IGFALS, Insulin like growth factor binding protein acid labile subunit in Canis lupus

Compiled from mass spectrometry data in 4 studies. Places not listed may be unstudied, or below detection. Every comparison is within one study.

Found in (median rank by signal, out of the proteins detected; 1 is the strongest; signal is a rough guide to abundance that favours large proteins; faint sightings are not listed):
- blood plasma — no. 110 of 220 (1 study)
- cerebrospinal fluid — no. 260 of 1000 (1 study)
- mammary tumor — no. 660 of 2000 (1 study)

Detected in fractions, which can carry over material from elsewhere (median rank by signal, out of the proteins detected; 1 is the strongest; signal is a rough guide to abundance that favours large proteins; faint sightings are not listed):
- blood serum, depleted of abundant proteins — no. 100 of 370 (1 study)
- cerebrospinal fluid, depleted of abundant proteins — no. 220 of 1100 (1 study)
- cerebrospinal fluid, SEC fraction 5 — no. 240 of 1200 (1 study)

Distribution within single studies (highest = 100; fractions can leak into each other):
- fractions of cerebrospinal fluid: depleted of abundant proteins 100, whole 79, SEC fraction 5 61, extracellular vesicles 8, down to SEC fraction 4 2

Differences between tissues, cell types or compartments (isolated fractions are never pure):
- pooled cerebrospinal fluid from dogs; SEC fraction 3 (EV-enriched) vs intact CSF: 7.3x lower (n=3)
- pooled cerebrospinal fluid from dogs; SEC fraction 3 vs SEC fraction 5: 9x lower (n=3)